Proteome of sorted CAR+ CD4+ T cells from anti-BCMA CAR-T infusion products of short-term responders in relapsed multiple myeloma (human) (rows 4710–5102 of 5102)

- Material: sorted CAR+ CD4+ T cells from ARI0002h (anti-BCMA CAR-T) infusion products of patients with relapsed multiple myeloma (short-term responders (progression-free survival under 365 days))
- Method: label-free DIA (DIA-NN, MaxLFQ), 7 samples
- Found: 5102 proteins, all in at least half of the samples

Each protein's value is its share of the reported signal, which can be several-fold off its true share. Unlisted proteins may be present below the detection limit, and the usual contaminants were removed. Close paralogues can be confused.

- NELFE, Negative elongation factor E  7.1 ppm
- DMAC2L, ATP synthase subunit s, mitochondrial  7.1 ppm
- WDR62, WD repeat-containing protein 62  7.1 ppm
- HEATR3, HEAT repeat-containing protein 3  7.1 ppm
- PTCD1, Pentatricopeptide repeat-containing protein 1, mitochondrial  7 ppm
- ABCD1, ATP-binding cassette sub-family D member 1  7 ppm
- ANKMY2, Ankyrin repeat and MYND domain-containing protein 2  7 ppm
- PDSS1, All trans-polyprenyl-diphosphate synthase PDSS1  7 ppm
- KDM5A, Lysine-specific demethylase 5A  7 ppm
- TXLNG, Gamma-taxilin  7 ppm
- TUBGCP4, Gamma-tubulin complex component 4  7 ppm
- CEP192, Centrosomal protein of 192 kDa  7 ppm
- GINS4, DNA replication complex GINS protein SLD5  7 ppm
- PRPF39, Pre-mRNA-processing factor 39  7 ppm
- PDE7A, High affinity 3',5'-cyclic-AMP phosphodiesterase 7A  7 ppm
- TDRD7, Tudor domain-containing protein 7  7 ppm
- FBXO38, F-box only protein 38  7 ppm
- HAUS6, HAUS augmin-like complex subunit 6  7 ppm
- RELB, Transcription factor RelB  6.9 ppm
- OTUD4, OTU domain-containing protein 4  6.9 ppm
- DDX59, Probable ATP-dependent RNA helicase DDX59  6.9 ppm
- GGPS1, Geranylgeranyl pyrophosphate synthase  6.9 ppm
- GDAP2, Ganglioside-induced differentiation-associated protein 2  6.9 ppm
- RFX5, DNA-binding protein RFX5  6.9 ppm
- POLE, DNA polymerase epsilon catalytic subunit A  6.9 ppm
- KAT2B, Histone acetyltransferase KAT2B  6.9 ppm
- NDUFAF1, Complex I intermediate-associated protein 30, mitochondrial  6.9 ppm
- C19orf47, Uncharacterized protein C19orf47  6.9 ppm
- SPAST, Spastin  6.9 ppm
- ANGEL2, Protein angel homolog 2  6.9 ppm
- TBC1D23, TBC1 domain family member 23  6.9 ppm
- VAMP4, Vesicle-associated membrane protein 4  6.9 ppm
- GNPDA2, Glucosamine-6-phosphate deaminase 2  6.9 ppm
- IL12RB1, Interleukin-12 receptor subunit beta-1  6.8 ppm
- ASCC2, Activating signal cointegrator 1 complex subunit 2  6.8 ppm
- TBC1D9B, TBC1 domain family member 9B  6.8 ppm
- AOAH, Acyloxyacyl hydrolase  6.8 ppm
- SERINC3, Serine incorporator 3  6.8 ppm
- COMMD2, COMM domain-containing protein 2  6.8 ppm
- UBE4B, Ubiquitin conjugation factor E4 B  6.8 ppm
- MAP3K7, Mitogen-activated protein kinase kinase kinase 7  6.8 ppm
- THNSL1, Threonine synthase-like 1  6.7 ppm
- CPNE2, Copine-2  6.7 ppm
- EXT2, Exostosin-2  6.7 ppm
- GATA3, Trans-acting T-cell-specific transcription factor GATA-3  6.7 ppm
- DCAF11, DDB1- and CUL4-associated factor 11  6.7 ppm
- NEU1, Sialidase-1  6.7 ppm
- AP3M2, AP-3 complex subunit mu-2  6.7 ppm
- ELP4, Elongator complex protein 4  6.6 ppm
- OSTM1, Osteopetrosis-associated transmembrane protein 1  6.6 ppm
- DENND4C, DENN domain-containing protein 4C  6.6 ppm
- MMTAG2, Multiple myeloma tumor-associated protein 2  6.6 ppm
- RICTOR, Rapamycin-insensitive companion of mTOR  6.6 ppm
- SCAF1, Splicing factor, arginine/serine-rich 19  6.6 ppm
- TXNL4A, Thioredoxin-like protein 4A  6.6 ppm
- STAP1, Signal-transducing adaptor protein 1  6.6 ppm
- SMG1, Serine/threonine-protein kinase SMG1  6.6 ppm
- MADD, MAP kinase-activating death domain protein  6.6 ppm
- GALNT3, Polypeptide N-acetylgalactosaminyltransferase 3  6.6 ppm
- IL17RA, Interleukin-17 receptor A  6.5 ppm
- RCN2, Reticulocalbin-2  6.5 ppm
- HMCES, Abasic site processing protein HMCES  6.5 ppm
- FLVCR1, Choline/ethanolamine transporter FLVCR1  6.5 ppm
- BRD2, Bromodomain-containing protein 2  6.5 ppm
- SNX11, Sorting nexin-11  6.5 ppm
- WDR83, WD repeat domain-containing protein 83  6.5 ppm
- MED12, Mediator of RNA polymerase II transcription subunit 12  6.5 ppm
- PASK, PAS domain-containing serine/threonine-protein kinase  6.5 ppm
- EPN1, Epsin-1  6.5 ppm
- B4GAT1, Beta-1,4-glucuronyltransferase 1  6.5 ppm
- YTHDF1, YTH domain-containing family protein 1  6.5 ppm
- NOA1, Nitric oxide-associated protein 1  6.5 ppm
- IRF2BP2, Interferon regulatory factor 2-binding protein 2  6.4 ppm
- CDK4, Cyclin-dependent kinase 4  6.4 ppm
- EOGT, EGF domain-specific O-linked N-acetylglucosamine transferase  6.4 ppm
- PPP6R2, Serine/threonine-protein phosphatase 6 regulatory subunit 2  6.4 ppm
- VPS13A, Intermembrane lipid transfer protein VPS13A  6.4 ppm
- TRBV18, T cell receptor beta variable 18  6.4 ppm
- PM20D2, Xaa-Arg dipeptidase  6.4 ppm
- CSTF2T, Cleavage stimulation factor subunit 2 tau variant  6.4 ppm
- CCNY, Cyclin-Y  6.4 ppm
- MORF4L2, Mortality factor 4-like protein 2  6.4 ppm
- BCL2L12, Bcl-2-like protein 12  6.3 ppm
- STK11IP, Serine/threonine-protein kinase 11-interacting protein  6.3 ppm
- PPP1R11, E3 ubiquitin-protein ligase PPP1R11  6.3 ppm
- CHM, Rab proteins geranylgeranyltransferase component A 1  6.3 ppm
- KNL1, Outer kinetochore KNL1 complex subunit KNL1  6.3 ppm
- CDK13, Cyclin-dependent kinase 13  6.3 ppm
- PPHLN1, Periphilin-1  6.3 ppm
- KCNN4, Intermediate conductance calcium-activated potassium channel protein 4  6.3 ppm
- GSPT2, Eukaryotic peptide chain release factor GTP-binding subunit ERF3B  6.3 ppm
- MOSPD1, Motile sperm domain-containing protein 1  6.3 ppm
- KAT6A, Histone acetyltransferase KAT6A  6.3 ppm
- ERCC4, DNA repair endonuclease XPF  6.2 ppm
- DCP1B, mRNA-decapping enzyme 1B  6.2 ppm
- TMC8, Transmembrane channel-like protein 8  6.2 ppm
- VIPAS39, Spermatogenesis-defective protein 39 homolog  6.2 ppm
- ATM, Serine-protein kinase ATM  6.2 ppm
- PRRC2A, Protein PRRC2A  6.2 ppm
- DCAF5, DDB1- and CUL4-associated factor 5  6.2 ppm
- ANKZF1, tRNA endonuclease ANKZF1  6.2 ppm
- ZMIZ2, Zinc finger MIZ domain-containing protein 2  6.2 ppm
- USP28, Ubiquitin carboxyl-terminal hydrolase 28  6.2 ppm
- PBX2, Pre-B-cell leukemia transcription factor 2  6.2 ppm
- RNF113A, E3 ubiquitin-protein ligase RNF113A  6.2 ppm
- EIF4G3, Eukaryotic translation initiation factor 4 gamma 3  6.1 ppm
- RAPGEF6, Rap guanine nucleotide exchange factor 6  6.1 ppm
- SLC12A4, Solute carrier family 12 member 4  6.1 ppm
- HMG20B, SWI/SNF-related matrix-associated actin-dependent regulator of chromatin subfamily E member 1-related  6.1 ppm
- SDC4, Syndecan-4  6.1 ppm
- FNDC3A, Fibronectin type-III domain-containing protein 3A  6.1 ppm
- PARG, Poly(ADP-ribose) glycohydrolase  6.1 ppm
- STEEP1, STING ER exit protein  6.1 ppm
- TLE5, TLE family member 5  6.1 ppm
- UXT, Protein UXT  6.1 ppm
- NAGLU, Alpha-N-acetylglucosaminidase  6.1 ppm
- TBC1D13, TBC1 domain family member 13  6.1 ppm
- PUSL1, tRNA pseudouridine synthase-like 1  6.1 ppm
- HEATR6, HEAT repeat-containing protein 6  6.1 ppm
- PIGG, GPI ethanolamine phosphate transferase 2, catalytic subunit  6.1 ppm
- AMPD3, AMP deaminase 3  6 ppm
- SIAE, Sialate O-acetylesterase  6 ppm
- CUSTOS, Protein CUSTOS  6 ppm
- TCF20, Transcription factor 20  6 ppm
- BLOC1S5, Biogenesis of lysosome-related organelles complex 1 subunit 5  6 ppm
- CXXC1, CXXC-type zinc finger protein 1  6 ppm
- RPP40, Ribonuclease P protein subunit p40  6 ppm
- LMBR1, Limb region 1 protein homolog  6 ppm
- NCOA7, Nuclear receptor coactivator 7  6 ppm
- BCL3, B-cell lymphoma 3 protein  6 ppm
- FAM177A1, Protein FAM177A1  6 ppm
- MIDEAS, Mitotic deacetylase-associated SANT domain protein  6 ppm
- TRUB2, Pseudouridylate synthase TRUB2, mitochondrial  6 ppm
- HDAC10, Polyamine deacetylase HDAC10  5.9 ppm
- RAP2C, Ras-related protein Rap-2c  5.9 ppm
- CD2AP, CD2-associated protein  5.9 ppm
- LRRC14, Leucine-rich repeat-containing protein 14  5.9 ppm
- CIB1, Calcium and integrin-binding protein 1  5.9 ppm
- CEP41, Centrosomal protein of 41 kDa  5.9 ppm
- RSBN1, Lysine-specific demethylase 9  5.9 ppm
- ZNF687, Zinc finger protein 687  5.9 ppm
- UQCC4, Ubiquinol-cytochrome c reductase complex assembly factor 4  5.9 ppm
- KATNB1, Katanin p80 WD40 repeat-containing subunit B1  5.9 ppm
- LRCH3, DISP complex protein LRCH3  5.8 ppm
- THAP12, 52 kDa repressor of the inhibitor of the protein kinase  5.8 ppm
- UBE2T, Ubiquitin-conjugating enzyme E2 T  5.8 ppm
- NARF, Nuclear prelamin A recognition factor  5.8 ppm
- RPAP2, Putative RNA polymerase II subunit B1 CTD phosphatase RPAP2  5.8 ppm
- SCYL3, Protein-associating with the carboxyl-terminal domain of ezrin  5.8 ppm
- UBAP2, Ubiquitin-associated protein 2  5.8 ppm
- ZNFX1, NFX1-type zinc finger-containing protein 1  5.8 ppm
- ATP13A3, Polyamine-transporting ATPase 13A3  5.8 ppm
- GCFC2, Intron Large complex component GCFC2  5.8 ppm
- P2RY8, S-geranylgeranyl-glutathione receptor P2RY8  5.8 ppm
- NMT2, Glycylpeptide N-tetradecanoyltransferase 2  5.8 ppm
- TTC33, Tetratricopeptide repeat protein 33  5.8 ppm
- XIAP, E3 ubiquitin-protein ligase XIAP  5.7 ppm
- DUS2, tRNA-dihydrouridine(20) synthase [NAD(P)+]-like  5.7 ppm
- MON1B, Vacuolar fusion protein MON1 homolog B  5.7 ppm
- SAMD1, Sterile alpha motif domain-containing protein 1  5.7 ppm
- WEE1, Wee1-like protein kinase  5.7 ppm
- ANKRD52, Serine/threonine-protein phosphatase 6 regulatory ankyrin repeat subunit C  5.6 ppm
- CCNK, Cyclin-K  5.6 ppm
- GGA3, ADP-ribosylation factor-binding protein GGA3  5.6 ppm
- NIPAL3, NIPA-like protein 3  5.6 ppm
- TARS3, Threonine--tRNA ligase 2, cytoplasmic  5.6 ppm
- HS1BP3, HCLS1-binding protein 3  5.6 ppm
- ARAP1, Arf-GAP with Rho-GAP domain, ANK repeat and PH domain-containing protein 1  5.6 ppm
- NCOA3, Nuclear receptor coactivator 3  5.6 ppm
- AVL9, Late secretory pathway protein AVL9 homolog  5.6 ppm
- PEX13, Peroxisomal membrane protein PEX13  5.6 ppm
- LRSAM1, E3 ubiquitin-protein ligase LRSAM1  5.6 ppm
- DOHH, Deoxyhypusine hydroxylase  5.6 ppm
- USP25, Ubiquitin carboxyl-terminal hydrolase 25  5.6 ppm
- UBR1, E3 ubiquitin-protein ligase UBR1  5.6 ppm
- ZNF574, Zinc finger protein 574  5.5 ppm
- BOD1L1, Biorientation of chromosomes in cell division protein 1-like 1  5.5 ppm
- ZC3H7A, Zinc finger CCCH domain-containing protein 7A  5.5 ppm
- RNF214, RING finger protein 214  5.5 ppm
- MIS18BP1, Mis18-binding protein 1  5.5 ppm
- ECT2, Protein ECT2  5.5 ppm
- CKAP2L, Cytoskeleton-associated protein 2-like  5.5 ppm
- MFHAS1, Malignant fibrous histiocytoma-amplified sequence 1  5.5 ppm
- IL1RAP, Interleukin-1 receptor accessory protein  5.5 ppm
- TLK1, Serine/threonine-protein kinase tousled-like 1  5.5 ppm
- DLGAP5, Disks large-associated protein 5  5.5 ppm
- ZNF330, Zinc finger protein 330  5.5 ppm
- DTL, Denticleless protein homolog  5.5 ppm
- ANKRD27, Ankyrin repeat domain-containing protein 27  5.5 ppm
- BBC3, Bcl-2-binding component 3, isoforms 1/2  5.5 ppm
- HINT3, Adenosine 5'-monophosphoramidase HINT3  5.4 ppm
- GTPBP3, 5-taurinomethyluridine-[tRNA] synthase subunit GTPB3, mitochondrial  5.4 ppm
- WASH3P/WASH2P, Putative WAS protein family homolog 3  5.4 ppm
- PTER, N-acetyltaurine hydrolase  5.4 ppm
- SLC18B1, MFS-type transporter SLC18B1  5.4 ppm
- PHF11, PHD finger protein 11  5.4 ppm
- DNMT3A, DNA (cytosine-5)-methyltransferase 3A  5.4 ppm
- BAP1, Ubiquitin carboxyl-terminal hydrolase BAP1  5.4 ppm
- CDK19, Cyclin-dependent kinase 19  5.4 ppm
- LSR, Lipolysis-stimulated lipoprotein receptor  5.4 ppm
- FLCN, Folliculin  5.4 ppm
- METTL14, N(6)-adenosine-methyltransferase non-catalytic subunit METTL14  5.4 ppm
- SMARCAL1, SWI/SNF-related matrix-associated actin-dependent regulator of chromatin subfamily A-like protein 1  5.3 ppm
- PCGF1, Polycomb group RING finger protein 1  5.3 ppm
- CTLA4, Cytotoxic T-lymphocyte protein 4  5.3 ppm
- CDK17, Cyclin-dependent kinase 17  5.3 ppm
- TBC1D1, TBC1 domain family member 1  5.3 ppm
- CKAP2, Cytoskeleton-associated protein 2  5.3 ppm
- TTC13, Tetratricopeptide repeat protein 13  5.3 ppm
- SYTL3, Synaptotagmin-like protein 3  5.3 ppm
- POFUT2, GDP-fucose protein O-fucosyltransferase 2  5.3 ppm
- FAM3A, Protein FAM3A  5.3 ppm
- CHD2, Chromodomain-helicase-DNA-binding protein 2  5.3 ppm
- MIB1, E3 ubiquitin-protein ligase MIB1  5.3 ppm
- SPATA20, Spermatogenesis-associated protein 20  5.3 ppm
- SIN3B, Paired amphipathic helix protein Sin3b  5.2 ppm
- SHOC2, Leucine-rich repeat protein SHOC-2  5.2 ppm
- SCRN2, Secernin-2  5.2 ppm
- RINL, Ras and Rab interactor-like protein  5.2 ppm
- AFTPH, Aftiphilin  5.2 ppm
- TGFBRAP1, Transforming growth factor-beta receptor-associated protein 1  5.2 ppm
- POC5, Centrosomal protein POC5  5.2 ppm
- DUS1L, tRNA-dihydrouridine(16/17) synthase [NAD(P)(+)]-like  5.2 ppm
- TESC, Calcineurin B homologous protein 3  5.1 ppm
- HECA, Headcase protein homolog  5.1 ppm
- JAK2, Tyrosine-protein kinase JAK2  5.1 ppm
- MEF2D, Myocyte-specific enhancer factor 2D  5.1 ppm
- CSGALNACT2, Chondroitin sulfate N-acetylgalactosaminyltransferase 2  5.1 ppm
- MPLKIP, M-phase-specific PLK1-interacting protein  5.1 ppm
- MARF1, Meiosis regulator and mRNA stability factor 1  5.1 ppm
- N4BP1, NEDD4-binding protein 1  5.1 ppm
- TEP1, Telomerase protein component 1  5.1 ppm
- POLR3E, DNA-directed RNA polymerase III subunit RPC5  5.1 ppm
- GAN, Gigaxonin  5.1 ppm
- KSR1, Kinase suppressor of Ras 1  5.1 ppm
- SCAP, Sterol regulatory element-binding protein cleavage-activating protein  5.1 ppm
- CDC20, Cell division cycle protein 20 homolog  5 ppm
- PTPN22, Tyrosine-protein phosphatase non-receptor type 22  5 ppm
- RPTOR, Regulatory-associated protein of mTOR  5 ppm
- HELZ, Probable helicase with zinc finger domain  5 ppm
- PEX1, Peroxisomal ATPase PEX1  5 ppm
- TOM1, Target of Myb1 membrane trafficking protein  5 ppm
- USP16, Ubiquitin carboxyl-terminal hydrolase 16  5 ppm
- POLR1G, DNA-directed RNA polymerase I subunit RPA34  5 ppm
- TOPBP1, DNA topoisomerase 2-binding protein 1  5 ppm
- MAP2K6, Dual specificity mitogen-activated protein kinase kinase 6  4.9 ppm
- SAC3D1, SAC3 domain-containing protein 1  4.9 ppm
- ATE1, Arginyl-tRNA--protein transferase 1  4.9 ppm
- EEA1, Early endosome antigen 1  4.9 ppm
- DPH5, Diphthine methyl ester synthase  4.9 ppm
- ZNHIT2, Zinc finger HIT domain-containing protein 2  4.9 ppm
- ZFC3H1, Zinc finger C3H1 domain-containing protein  4.9 ppm
- GPN3, GPN-loop GTPase 3  4.9 ppm
- TSR3, 18S rRNA aminocarboxypropyltransferase  4.9 ppm
- NAA40, N-alpha-acetyltransferase 40  4.9 ppm
- RBM33, RNA-binding protein 33  4.9 ppm
- ITGA6, Integrin alpha-6  4.9 ppm
- NPAT, Protein NPAT  4.8 ppm
- KMT2B, Histone-lysine N-methyltransferase 2B  4.8 ppm
- LIN9, Protein lin-9 homolog  4.8 ppm
- PTPN23, Tyrosine-protein phosphatase non-receptor type 23  4.8 ppm
- SNIP1, Smad nuclear-interacting protein 1  4.8 ppm
- ACYP2, Acylphosphatase-2  4.8 ppm
- ZNF672, Zinc finger protein 672  4.8 ppm
- EP400, E1A-binding protein p400  4.7 ppm
- KHDC4, KH homology domain-containing protein 4  4.7 ppm
- TOP3B, DNA topoisomerase 3-beta-1  4.7 ppm
- BUB1, Mitotic checkpoint serine/threonine-protein kinase BUB1  4.7 ppm
- TYW5, tRNA wybutosine-synthesizing protein 5  4.7 ppm
- MAP3K4, Mitogen-activated protein kinase kinase kinase 4  4.6 ppm
- PSMG4, Proteasome assembly chaperone 4  4.6 ppm
- AKAP9, A-kinase anchor protein 9  4.6 ppm
- VPS8, Vacuolar protein sorting-associated protein 8 homolog  4.6 ppm
- FSD1, Fibronectin type III and SPRY domain-containing protein 1  4.6 ppm
- ANLN, Anillin  4.6 ppm
- ATXN2, Ataxin-2  4.6 ppm
- CABIN1, Calcineurin-binding protein cabin-1  4.6 ppm
- ARHGAP11A, Rho GTPase-activating protein 11A  4.6 ppm
- TRIP4, Activating signal cointegrator 1  4.6 ppm
- NPEPL1, Probable aminopeptidase NPEPL1  4.6 ppm
- PLCL2, Inactive phospholipase C-like protein 2  4.6 ppm
- JAML, Junctional adhesion molecule-like  4.6 ppm
- MED15, Mediator of RNA polymerase II transcription subunit 15  4.5 ppm
- EMSY, BRCA2-interacting transcriptional repressor EMSY  4.5 ppm
- NLRC3, NLR family CARD domain-containing protein 3  4.5 ppm
- MAP3K20, Mitogen-activated protein kinase kinase kinase 20  4.5 ppm
- TAF1, Transcription initiation factor TFIID subunit 1  4.5 ppm
- CA5B, Carbonic anhydrase 5B, mitochondrial  4.5 ppm
- IP6K1, Inositol hexakisphosphate kinase 1  4.5 ppm
- BBX, HMG box transcription factor BBX  4.5 ppm
- TXNDC11, Thioredoxin domain-containing protein 11  4.5 ppm
- TRIM27, Zinc finger protein RFP  4.5 ppm
- KIF14, Kinesin-like protein KIF14  4.4 ppm
- C19orf12, Protein C19orf12  4.4 ppm
- UNK, RING finger protein unkempt homolog  4.4 ppm
- ZBED1, E3 SUMO-protein ligase ZBED1  4.4 ppm
- ZNF511, Zinc finger protein 511  4.4 ppm
- PHACTR2, Phosphatase and actin regulator 2  4.4 ppm
- CRACR2A, EF-hand calcium-binding domain-containing protein 4B  4.3 ppm
- MTRR, Methionine synthase reductase  4.3 ppm
- SELENOO, Protein adenylyltransferase SelO, mitochondrial  4.3 ppm
- TRAFD1, TRAF-type zinc finger domain-containing protein 1  4.3 ppm
- NF2, Merlin  4.3 ppm
- CHSY1, Chondroitin sulfate synthase 1  4.2 ppm
- IPO13, Importin-13  4.2 ppm
- GTPBP2, GTP-binding protein 2  4.2 ppm
- ZNF512B, Zinc finger protein 512B  4.2 ppm
- NDFIP2, NEDD4 family-interacting protein 2  4.2 ppm
- SIK3, Serine/threonine-protein kinase SIK3  4.2 ppm
- RAD54L2, Helicase ARIP4  4.2 ppm
- TFCP2, Alpha-globin transcription factor CP2  4.2 ppm
- RNF169, E3 ubiquitin-protein ligase RNF169  4.2 ppm
- MORC2, ATPase MORC2  4.2 ppm
- CCNC, Cyclin-C  4.1 ppm
- TFE3, Transcription factor E3  4.1 ppm
- NEURL4, Neuralized-like protein 4  4.1 ppm
- MSL1, Male-specific lethal 1 homolog  4.1 ppm
- PTAR1, Protein prenyltransferase alpha subunit repeat-containing protein 1  4.1 ppm
- TTC5, Tetratricopeptide repeat protein 5  4.1 ppm
- TUBGCP5, Gamma-tubulin complex component 5  4.1 ppm
- TRMT61A, tRNA (adenine(58)-N(1))-methyltransferase catalytic subunit TRMT61A  4.1 ppm
- FRA10AC1, Protein FRA10AC1  4.1 ppm
- KIF21B, Kinesin-like protein KIF21B  4.1 ppm
- POLD4, DNA polymerase delta subunit 4  4 ppm
- SETMAR, Histone-lysine N-methyltransferase SETMAR  4 ppm
- EYA3, Protein phosphatase EYA3  4 ppm
- TUBGCP6, Gamma-tubulin complex component 6  4 ppm
- CAMK1, Calcium/calmodulin-dependent protein kinase type 1  4 ppm
- ATG2B, Autophagy-related protein 2 homolog B  4 ppm
- GALNT10, Polypeptide N-acetylgalactosaminyltransferase 10  4 ppm
- MAPKAP1, Target of rapamycin complex 2 subunit MAPKAP1  4 ppm
- KDM5B, Lysine-specific demethylase 5B  4 ppm
- CREBBP, CREB-binding protein  3.9 ppm
- LIG4, DNA ligase 4  3.9 ppm
- SIRT1, NAD-dependent protein deacetylase sirtuin-1  3.9 ppm
- IRF2BPL, Probable E3 ubiquitin-protein ligase IRF2BPL  3.9 ppm
- MED8, Mediator of RNA polymerase II transcription subunit 8  3.9 ppm
- AP4E1, AP-4 complex subunit epsilon-1  3.9 ppm
- HERC2, E3 ubiquitin-protein ligase HERC2  3.9 ppm
- CCP110, Centriolar coiled-coil protein of 110 kDa  3.8 ppm
- DENND4B, DENN domain-containing protein 4B  3.8 ppm
- LIPE, Hormone-sensitive lipase  3.8 ppm
- BRD3, Bromodomain-containing protein 3  3.8 ppm
- CLCN3, H(+)/Cl(-) exchange transporter 3  3.7 ppm
- PI4KB, Phosphatidylinositol 4-kinase beta  3.7 ppm
- STRIP2, Striatin-interacting protein 2  3.6 ppm
- PRPF18, Pre-mRNA-splicing factor 18  3.6 ppm
- PDSS2, All trans-polyprenyl-diphosphate synthase PDSS2  3.6 ppm
- TAB2, TGF-beta-activated kinase 1 and MAP3K7-binding protein 2  3.6 ppm
- CD84, SLAM family member 5  3.5 ppm
- OTUD6B, Deubiquitinase OTUD6B  3.5 ppm
- CAMSAP1, Calmodulin-regulated spectrin-associated protein 1  3.5 ppm
- ENGASE, Cytosolic endo-beta-N-acetylglucosaminidase  3.4 ppm
- PNISR, Arginine/serine-rich protein PNISR  3.4 ppm
- KATNA1, Katanin p60 ATPase-containing subunit A1  3.4 ppm
- TMEM259, Membralin  3.4 ppm
- ZFYVE1, Zinc finger FYVE domain-containing protein 1  3.4 ppm
- VANGL1, Vang-like protein 1  3.4 ppm
- PRR12, Proline-rich protein 12  3.3 ppm
- TMEM185B, Transmembrane protein 185B  3.3 ppm
- TRIP11, Thyroid receptor-interacting protein 11  3.3 ppm
- ABCD4, Lysosomal cobalamin transporter ABCD4  3.3 ppm
- SYNJ1, Synaptojanin-1  3.3 ppm
- PIAS4, E3 SUMO-protein ligase PIAS4  3.3 ppm
- NFRKB, Nuclear factor related to kappa-B-binding protein  3.2 ppm
- MAP3K3, Mitogen-activated protein kinase kinase kinase 3  3.2 ppm
- MDM1, Nuclear protein MDM1  3.2 ppm
- MAN2A2, Alpha-mannosidase 2x  3.2 ppm
- KDM4B, Lysine-specific demethylase 4B  3.1 ppm
- RALBP1, RalA-binding protein 1  3 ppm
- FBXL18, F-box/LRR-repeat protein 18  3 ppm
- DERPC, Decreased expression in renal and prostate cancer protein  3 ppm
- ITM2B, Integral membrane protein 2B  3 ppm
- SETD2, Histone-lysine N-methyltransferase SETD2  2.9 ppm
- PAFAH2, Platelet-activating factor acetylhydrolase 2, cytoplasmic  2.9 ppm
- FBXO3, F-box only protein 3  2.9 ppm
- FAM118B, Protein FAM118B  2.8 ppm
- MTRF1, Peptide chain release factor 1, mitochondrial  2.8 ppm
- CDK12, Cyclin-dependent kinase 12  2.8 ppm
- ABHD17B, Alpha/beta hydrolase domain-containing protein 17B  2.7 ppm
- USP34, Ubiquitin carboxyl-terminal hydrolase 34  2.6 ppm
- C7orf25, UPF0415 protein C7orf25  2.6 ppm
- TSC2, Tuberin  2.5 ppm
- NCOA2, Nuclear receptor coactivator 2  2.5 ppm
- KANSL1, KAT8 regulatory NSL complex subunit 1  2.5 ppm
- INO80, Chromatin-remodeling ATPase INO80  2.4 ppm
- CWF19L2, CWF19-like protein 2  2.3 ppm
- DVL2, Segment polarity protein dishevelled homolog DVL-2  2.1 ppm
- SMG7, Nonsense-mediated mRNA decay factor SMG7  2.1 ppm
- PAN2, PAN2-PAN3 deadenylation complex catalytic subunit PAN2  2 ppm
- CDAN1, Codanin-1  1.8 ppm
- GGNBP2, Gametogenetin-binding protein 2  1.7 ppm
- TMEM102, Transmembrane protein 102  1.6 ppm